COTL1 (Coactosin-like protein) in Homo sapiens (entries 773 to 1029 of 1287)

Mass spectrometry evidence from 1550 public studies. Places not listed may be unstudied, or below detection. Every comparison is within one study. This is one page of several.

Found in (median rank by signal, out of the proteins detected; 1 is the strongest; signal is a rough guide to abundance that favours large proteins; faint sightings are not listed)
- BxPC-3 cells; rank 1800 of 3300 (3 studies, 360 to 1800)
- SH-SY5Y cells; rank 2700 of 7500 (8 studies, middle half 2000 to 3500)
- nasal mucosa; rank 1900 of 4000 (1 study)
- occipital artery; rank 2000 of 4200 (1 study)
- OMM2.3 cells; rank 1800 of 3300 (1 study)
- K029A cells; rank 2500 of 6600 (1 study)
- COR-L24 cells; rank 2900 of 8500 (1 study)
- blood; rank 1500 of 2200 (2 studies, 570 to 2400)
- UPMM3 cells; rank 1800 of 3200 (1 study)
- LNCaP cells; rank 2600 of 6400 (4 studies, 1500 to 3000)
- OPM-2 cells; rank 3000 of 8100 (1 study)
- right atrium; rank 2400 of 5200 (2 studies, 2200 to 2500)
- 92-1 cells; rank 1800 of 2900 (1 study)
- P12-ICHIKAWA cells; rank 1900 of 3300 (1 study)
- SCC-25 cells; rank 1900 of 3300 (1 study)
- heart left ventricle; rank 2800 of 6800 (2 studies, 1900 to 3700)
- cardiac organoids; rank 2500 of 5200 (2 studies, 1700 to 3300)
- SK-N-BE(2)-C cells; rank 2300 of 4700 (1 study)
- KYSE-270 cells; rank 3100 of 8300 (1 study)
- N/TERT-1 keratinocytes; rank 2900 of 6900 (1 study)
- prostate cancer organoids; rank 2900 of 7100 (1 study)
- CHLA-266 cells; rank 1800 of 2700 (1 study)
- left atrium; rank 2600 of 5300 (1 study)
- LNCaP AI cells; rank 2900 of 6700 (1 study)
- iris; rank 1900 of 2800 (1 study)
- ABC-1 cells; rank 2100 of 3300 (1 study)
- myocardium; rank 1900 of 2800 (1 study)
- occipital cortex; rank 2300 of 3800 (1 study)
- skin tumor; rank 2200 of 3500 (2 studies, 92 to 4300)
- hESC-derived organoids; rank 3200 of 7200 (1 study)
- muscle-tendon tissue; rank 2100 of 3000 (1 study)
- left ventricle; rank 2900 of 5600 (4 studies, 2100 to 3800)
- T-REx-293 cells; rank 3300 of 7100 (2 studies, 2200 to 4300)
- heart; rank 2600 of 4200 (1 study)
- skeletal muscle; rank 2500 of 3900 (2 studies, 2100 to 3000)
- primary hepatocytes; rank 3100 of 5400 (2 studies, 2900 to 3200)
- intracellular in epithelial cells (Pseudomonas aeruginosa with Homo sapiens); rank 2800 of 4200 (1 study)
- organotypic epidermis; rank 3500 of 6700 (1 study)
- interventricular septum; rank 3200 of 5400 (1 study)
- H460 cells; rank 3500 of 6500 (1 study)
- OV231 cells; rank 3700 of 7200 (1 study)
- MM.1S cells; rank 3600 of 6400 (4 studies, 220 to 5100)
- LP-1 cells; rank 4200 of 8100 (1 study)
- Mast97 cells; rank 5500 of 8700 (1 study)

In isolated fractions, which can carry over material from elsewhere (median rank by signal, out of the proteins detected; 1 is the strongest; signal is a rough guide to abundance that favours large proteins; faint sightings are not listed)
- iPSC-derived motor neurons, synaptosomes; rank 42 of 3300 (1 study)
- spinal microtissues, culture medium; rank 34 of 830 (1 study)
- MDA-MB-231 cells, cytosol; rank 100 of 4200 (1 study)
- umbilical vein endothelial cells, culture medium; rank 18 of 120 (1 study)
- SW480 cells, culture medium; rank 99 of 3700 (2 studies, 74 to 120)
- IMR-90 cells, soluble fraction; rank 140 of 7100 (1 study)
- neutrophils, cytosol; rank 62 of 980 (2 studies, 53 to 70)
- RPE-1 cells, culture medium; rank 23 of 130 (1 study)
- brain microvascular endothelial cells, culture medium; rank 86 of 1700 (1 study)
- MIA PaCa-2 cells, soluble fraction; rank 95 of 2000 (1 study)
- lung, soluble fraction; rank 100 of 2300 (1 study)
- platelets, secretome; rank 96 of 1900 (1 study)
- pancreatic ductal adenocarcinoma cells, secretome; rank 120 of 3100 (1 study)
- PLB-985 cells, extracellular vesicles; rank 90 of 1500 (1 study)
- pancreatic stellate cells, culture medium; rank 110 of 2100 (1 study)
- retina, lysis buffer extract; rank 160 of 4400 (1 study)
- monocyte-derived macrophages, culture medium; rank 77 of 930 (1 study)
- activated naive B cells, cytoplasm; rank 61 of 560 (1 study)
- 3D bone model, culture medium; rank 120 of 2300 (1 study)
- stomach, ultrafiltrate fraction (<10 kDa); rank 54 of 410 (1 study)
- adipose-derived mesenchymal stromal cells, culture medium; rank 170 of 3700 (2 studies, 130 to 210)
- PLB-985 cells, extracellular vesicles (Homo sapiens with Aspergillus fumigatus); rank 110 of 1500 (1 study)
- ARPE-19 cells, extracellular vesicles; rank 120 of 1700 (1 study)
- lung cancer cell lines, culture medium; rank 190 of 4100 (1 study)
- HL-60 cells, nucleus; rank 130 of 1900 (1 study)
- foreskin fibroblasts, cytoplasm; rank 230 of 5900 (1 study)
- HUVEC, culture medium; rank 170 of 3100 (1 study)
- circulating angiogenic cells, culture medium; rank 100 of 1100 (1 study)
- H1299 cells, extracellular vesicles; rank 79 of 640 (1 study)
- stomach, ultrafiltrate below 10 kDa; rank 130 of 1700 (1 study)
- MIA PaCa-2 cells, culture medium; rank 160 of 2600 (2 studies, 150 to 170)
- dental pulp stem cells, culture medium; rank 150 of 2300 (1 study)
- bone marrow mesenchymal stromal cells, culture medium; rank 140 of 1900 (1 study)
- neutrophils, neutrophil extracellular traps; rank 82 of 640 (1 study)
- RKO cells, culture medium; rank 160 of 2200 (1 study)
- glioblastoma cells, culture medium; rank 160 of 2300 (2 studies, 110 to 210)
- BxPC-3 cells, culture medium; rank 180 of 2600 (1 study)
- retina, RIPA buffer extract; rank 240 of 4600 (1 study)
- LS1034 cells, culture medium; rank 270 of 5700 (1 study)
- MDS-L cells, nucleus; rank 180 of 2400 (1 study)
- MEG-01 cells, secretome; rank 170 of 2300 (1 study)
- THP-1 macrophages, culture medium; rank 120 of 1100 (2 studies, 65 to 180)
- hippocampus, lysis buffer extract; rank 240 of 4300 (1 study)
- WI-26 fibroblasts, culture medium; rank 170 of 2000 (1 study)
- NCI-H2081 cells, culture medium; rank 150 of 1400 (1 study)
- mesenchymal stem cells, culture medium; rank 120 of 950 (1 study)
- endometrial stromal cells, culture medium; rank 100 of 620 (1 study)
- PANC-1 cells, extracellular vesicles; rank 210 of 2500 (1 study)
- pancreatic cancer cell lines, culture medium; rank 270 of 4100 (1 study)
- leukocyte- and platelet-rich fibrin, culture medium; rank 130 of 900 (1 study)
- PANC-1 cells, culture medium; rank 210 of 2200 (2 studies, 150 to 270)
- stem cells from human exfoliated deciduous teeth, culture medium; rank 200 of 2100 (1 study)
- colorectal cancer cell lines, culture medium; rank 290 of 4100 (1 study)
- apoptotic bodies, extracellular vesicles; rank 220 of 2200 (1 study)
- HCT116 cells, culture medium; rank 230 of 2400 (2 studies, 160 to 300)
- regulatory T cells, extracellular vesicles; rank 140 of 840 (1 study)
- blood plasma, extracellular vesicles; rank 150 of 950 (3 studies, 110 to 280)
- HaCaT cells, culture medium; rank 120 of 660 (1 study)
- C91/PL cells, virions (Homo sapiens with Human T-lymphotropic virus 1); rank 220 of 2100 (1 study)
- cancer-associated fibroblasts, culture medium; rank 310 of 4100 (1 study)
- N/TERT keratinocytes, culture medium; rank 140 of 740 (1 study)
- bone marrow mesenchymal stem cells, culture medium; rank 140 of 760 (2 studies, 100 to 180)
- bronchoalveolar lavage fluid, depleted of abundant proteins; rank 180 of 1200 (2 studies, 110 to 240)
- fibroblasts, cytosol; rank 400 of 6100 (1 study)
- placenta, culture medium; rank 120 of 490 (1 study)
- HPDE cells, culture medium; rank 240 of 2000 (1 study)
- fibroblasts, cytosol (Homo sapiens with Murine respirovirus); rank 410 of 5900 (1 study)
- DOK cells, migrasomes; rank 260 of 2300 (1 study)
- SUIT-2 cells, culture medium; rank 240 of 1900 (1 study)
- platelets, extracellular vesicles; rank 160 of 810 (1 study)
- CD4+ T cells, extracellular vesicles; rank 180 of 1000 (1 study)
- adipocytes, culture medium; rank 230 of 1600 (1 study)
- BJ fibroblasts, protein aggregates; rank 230 of 1500 (1 study)
- hTERT-RPE1 cells, culture medium; rank 140 of 540 (1 study)
- HNSCC cell lines, culture medium; rank 340 of 3000 (1 study)
- U937 cells, culture medium; rank 280 of 2100 (1 study)
- CD8+ T cells, extracellular vesicles; rank 150 of 580 (1 study)
- fibroblasts, culture medium; rank 210 of 1200 (2 studies, 180 to 250)
- IMR-90 cells, insoluble fraction; rank 530 of 7300 (1 study)
- HBEC3-KT cells, culture medium; rank 130 of 460 (1 study)
- AsPC-1 cells, culture medium; rank 230 of 1300 (1 study)
- Man-13 embryonic stem cells, culture medium; rank 310 of 2300 (1 study)
- H1975 cells, culture medium; rank 200 of 920 (2 studies, 78 to 310)
- HCC4018 cells, culture medium; rank 250 of 1500 (1 study)
- blood, depleted of abundant proteins; rank 210 of 1100 (1 study)
- LoVo cells, culture medium; rank 300 of 2100 (1 study)
- amniotic fluid, depleted of abundant proteins (Homo sapiens with Human cytomegalovirus); rank 210 of 960 (1 study)
- ASC52telo cells, extracellular vesicles; rank 410 of 3700 (1 study)
- HUVEC, extracellular vesicles (Homo sapiens with Zika virus); rank 180 of 660 (1 study)
- HCC4011 cells, culture medium; rank 200 of 850 (1 study)
- KM12L4a cells, culture medium; rank 360 of 2700 (1 study)
- white matter, extracellular vesicles; rank 410 of 3500 (1 study)
- MOLM-14 cells, extracellular vesicles; rank 370 of 2800 (1 study)
- appendix, lysosome-enriched fraction; rank 330 of 2100 (1 study)
- HS-5 cells, culture medium; rank 310 of 1900 (1 study)
- H1703 cells, culture medium; rank 240 of 1100 (1 study)
- SiHa cells, cytoplasm; rank 330 of 2200 (1 study)
- keratinocytes, culture medium; rank 270 of 1400 (2 studies, 240 to 300)
- Caco-2 cells, culture medium; rank 330 of 2100 (2 studies, 270 to 400)
- induced pluripotent stem cells, culture medium; rank 290 of 1600 (1 study)
- fibroblasts, mitochondria-enriched membranes; rank 410 of 3100 (1 study)
- THP-1 cells, culture medium; rank 330 of 2000 (1 study)
- iPSC-derived astrocytes, culture medium; rank 420 of 3100 (1 study)
- 16HBE14o- cells, microvesicles; rank 490 of 3800 (1 study)
- KE-37 cells, centrosomes; rank 440 of 3000 (1 study)
- SW1573 cells, culture medium; rank 250 of 970 (1 study)
- HUVEC, extracellular matrix deposit; rank 330 of 1700 (1 study)
- urine, extracellular vesicles; rank 420 of 2700 (3 studies, 310 to 460)
- HT-29 cells, culture medium; rank 380 of 2200 (1 study)
- MCF7 cells, cytosol; rank 230 of 810 (1 study)
- brain, total lysate; rank 270 of 1100 (1 study)
- MDA-MB-231 cells, extracellular vesicles; rank 290 of 1200 (3 studies, 240 to 360)
- frontal cortex, sarkosyl-insoluble fraction; rank 390 of 2100 (1 study)
- HBEC34-KT cells, culture medium; rank 310 of 1400 (1 study)
- HCT116 cells, cytoplasm; rank 490 of 3200 (1 study)
- PC-3 cells, extracellular vesicles; rank 410 of 2300 (2 studies, 280 to 550)
- blood plasma, depleted of abundant proteins; rank 480 of 3000 (3 studies, 300 to 960)
- 16HBE14o- cells, microvesicles (Homo sapiens with Mycobacteroides abscessus); rank 590 of 4500 (1 study)
- umbilical vein endothelial cells, mitochondria (Homo sapiens with Acinetobacter baumannii); rank 450 of 2600 (1 study)
- HD-MB03 cells, nucleus; rank 420 of 2200 (1 study)
- vascular smooth muscle cells, extracellular vesicles; rank 570 of 3900 (1 study)
- BEAS-2B cells, cytoplasm; rank 570 of 3800 (1 study)
- HEK293F cells, cytosol; rank 510 of 2900 (1 study)
- H522 cells, culture medium; rank 340 of 1300 (1 study)
- A431 cells, culture medium; rank 320 of 1100 (1 study)
- MDA-MB-231 cells, culture medium; rank 500 of 2700 (3 studies, 58 to 530)
- U2OS cells, mitochondria-enriched membranes; rank 610 of 3900 (1 study)
- Jurkat cells, extracellular vesicles; rank 630 of 4100 (2 studies, 570 to 690)
- angular gyrus, sarkosyl-insoluble fraction; rank 630 of 4000 (1 study)
- H2228 cells, culture medium; rank 370 of 1300 (1 study)
- K562 cells, NP-40-soluble fraction; rank 750 of 5400 (1 study)
- NCI-H358 cells in decellularized lung scaffold, extracellular matrix extract (Homo sapiens with Rattus norvegicus); rank 560 of 3000 (1 study)
- MDA-MB-468 cells, culture medium; rank 510 of 2400 (1 study)
- hippocampus, RIPA buffer extract; rank 680 of 4200 (1 study)
- LoVo cells, extracellular vesicles; rank 480 of 2000 (1 study)
- cardiac progenitor cells, extracellular vesicles; rank 390 of 1300 (1 study)
- engineered vascular tissue, soluble extract; rank 1000 of 8100 (1 study)
- seminal plasma, extracellular vesicles; rank 540 of 2200 (1 study)
- HT-29 cells, extracellular vesicles; rank 550 of 2300 (1 study)
- frontal cortex, aggregate-depleted supernatant; rank 450 of 1500 (1 study)
- Caco-2 cells, extracellular vesicles; rank 480 of 1700 (1 study)
- HCT116 cells, membranes; rank 650 of 3100 (2 studies, 600 to 710)
- ascites, extracellular vesicles; rank 640 of 2900 (1 study)
- iPSC-derived astrocytes, extracellular vesicles; rank 730 of 3600 (1 study)
- engineered vascular tissue, ECM-enriched extract (guanidine); rank 1100 of 7800 (1 study)
- induced pluripotent stem cells, mitochondria-enriched membranes; rank 710 of 3300 (1 study)
- MDA-MB-231 cells, sheddome supernatant; rank 560 of 2100 (1 study)
- trophectoderm stem cells, extracellular vesicles; rank 600 of 2300 (1 study)
- spinal cord, synaptoneurosomes; rank 960 of 5500 (1 study)
- HEK293 cells, nucleoplasm; rank 840 of 4000 (1 study)
- brain microvascular endothelial cells, extracellular vesicles; rank 630 of 2200 (2 studies, 450 to 800)
- HCT116 cells, nucleus; rank 880 of 4100 (2 studies, 680 to 1100)
- Huh7 cells, cytoplasm; rank 1000 of 5700 (1 study)
- HEK293 cells, culture medium; rank 690 of 2500 (1 study)
- iPSC-derived cortical neurons, insoluble fraction; rank 800 of 3200 (1 study)
- fetal cortex cerebroids, cellular CHAPS-soluble fraction; rank 740 of 2700 (1 study)
- iPSC-derived astrocytes, extracellular vesicles (Homo sapiens with JC polyomavirus); rank 900 of 3600 (1 study)
- colorectal cancer organoids, culture medium; rank 930 of 3700 (1 study)
- SU-DHL-5 cells, chromatin; rank 890 of 3400 (1 study)
- H1299 cells, nuclear inclusions; rank 890 of 3300 (1 study)
- LAPC-4 cells, extracellular vesicles; rank 1200 of 5600 (1 study)
- HEK293 cells, cytosol; rank 920 of 3500 (1 study)
- amniotic fluid, extracellular vesicles; rank 950 of 3400 (3 studies, 550 to 960)
- K562 cells, lysosomal insoluble fraction; rank 1000 of 3600 (1 study)
- angular gyrus, Sarkosyl-soluble fraction; rank 1100 of 4000 (1 study)
- retinal pigment epithelium, mitochondria-enriched fraction; rank 1100 of 4100 (1 study)
- HEK293 cells, soluble fraction; rank 1200 of 4300 (1 study)
- NGP cells, plasma membrane; rank 1400 of 5500 (1 study)
- MDA-MB-231 cells, membranes; rank 1300 of 4300 (1 study)
- HEK293F cells, cytoplasm; rank 1500 of 5700 (1 study)
- cerebral cortex, synaptoneurosomes; rank 1500 of 5400 (1 study)

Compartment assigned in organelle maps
- cytosol; U2OS cells, Flp-In 293 cells, HFFF2 cells, HEK293 cells, SGBS adipocytes, SGBS preadipocytes, THP-1 cells, HaCaT cells, A549 cells
- cytoplasm; MRC-5 cells, fibroblasts, liver

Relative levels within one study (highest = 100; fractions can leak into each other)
- pleura cancer cell lines 100, thyroid cancer cells 66, kidney cancer cell lines 59, skin cancer cell lines 42, down to bone cancer cell lines 11
- HCC1937 cells 100, HCC1954 cells 82, HCC70 cells 71, HCC1569 cells 66, down to LCC2 cells 24
- BT-20 cells 100, HCC1143 cells 48, HCC38 cells 46, SUM149PT cells 37, down to MCF7 cells 16
- HCC1937 cells 100, MDA-MB-468 cells 45, BT-549 cells 43, MDA-MB-231 cells 42, down to MDA-MB-453 cells 22
- neural progenitor cells 100, cortical neurons 23, induced pluripotent stem cells 5
- Kupffer cells 100, liver sinusoidal endothelial cells 46, hepatic stellate cells 26, hepatocytes 1
- foreskin fibroblasts 100, embryoid bodies 40, induced pluripotent stem cells 32
- foreskin fibroblasts 100, embryoid bodies 80, embryonic stem cells 43
- foreskin fibroblasts 100, embryonic stem cells 49, embryoid bodies 42
- ACHN cells 100, A-498 cells 98, Caki-1 cells 68, ECRF24 cells 53, down to Caki-2 cells 46
- BT-20 cells 100, HCC1937 cells 52, T47D cells 16, MCF7 cells 6, down to MDA-MB-415 cells 5
- SET-2 cells 100, SKM-1 cells 75, MM1 cells 66, HEL92.1.7 cells 51, down to ML-2 cells 1
- SK-MEL-1 cells 100, G-361 cells 100, A375 cells 97, SH-4 cells 69, down to SK-MEL-3 cells 29
- CCRF-HSB-2 cells 100, TALL-104 cells 100, CCRF-SB cells 77, MOLT-16 cells 64, down to MHH-CALL-3 cells 7
- TT cells 100, SU.86.86 cells 88, COR-L24 cells 36, KYSE-270 cells 29
- foreskin fibroblasts 100, 2102Ep cells 32, embryonic stem cells 22
- iPSC-derived endothelial cells 100, HUVEC 78, induced pluripotent stem cells 17
- fractions of trophectoderm stem cells: extracellular vesicles 100, whole 30
- CAL-33 cells 100, Jurkat cells 99, HEK293T cells 27, SK-N-AS cells 15
- RPE1 cells 100, U2OS cells 84, HCT116 cells 62, HEK293T cells 16
- SNU-182 cells 100, HLE cells 84, HLF cells 82, PH5CH hepatocytes 67, down to PLC/PRF/5 cells 5
- NCI-H1975 cells 100, NCI-H2030 cells 60, BLM cells 58, LPS141 cells 49, down to MCF7 cells 7
- H929 cells extracellular vesicles 100
- SW1990 cells 100, HPAC cells 81, AsPC-1 cells 72, Panc 10.05 cells 64, down to MIA PaCa-2 cells 32
- Jurkat cells 100, A549 cells 85, U2OS cells 64, GAMG cells 62, down to LNCaP cells 7
- SNU-182 cells 100, PH5CH-LTm cells 87, HLE cells 85, HLF cells 82, down to PLC/PRF/5 cells 5
- NCI-H1975 cells culture medium 100, NCI-H23 cells culture medium 39, NCI-H1437 cells culture medium 29
- astrocytes 100, GIN28 cells 77, GIN31 cells 70, GIN8 cells 36
- GIN28 cells membranes 100, astrocytes membranes 78, GIN31 cells membranes 64, GIN8 cells membranes 38
- ES-2 cells 100, SK-OV-3 cells 74, KURAMOCHI cells 69, JHOC-5 cells 46, down to A2780 cells 9
- gastric tumor tissue immune cells 100, gastric tumor stroma 27, gastric tumor tissue 19
- fractions of neural stem cells: whole 100, cytosol 84, nucleus 44
- NOMO-1 cells 100, MOLM-16 cells 21, K562 cells 14
- fractions of HEK293T cells: whole 100, microsomes 62, REEP5-positive ER membrane vesicles 23
- fractions of MDA-MB-231 cells: large extracellular vesicles 100, motile vesicles 85, blebbisomes 70, small extracellular vesicles 17

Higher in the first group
- human A375 melanoma cells; gemcitabine (20 nM, 24 h) vs untreated: 2.4× (n=3)
- human A375 melanoma cells; vemurafenib (24 h) vs untreated: 2× (n=3)
- human A673 Ewing sarcoma cells with doxycycline-inducible EWSR1-FLI1 shRNA; doxycycline-induced EWSR1-FLI1 knockdown vs untreated: 3.4× (n=3)
- ascending colon biopsies from pediatric patients; ulcerative colitis affected area vs control: 1.7× (n=30)
- primary human brain astrocytes cultured from healthy cortical tissue; SARS-CoV-2 infection vs mock: 1.4× (n=3)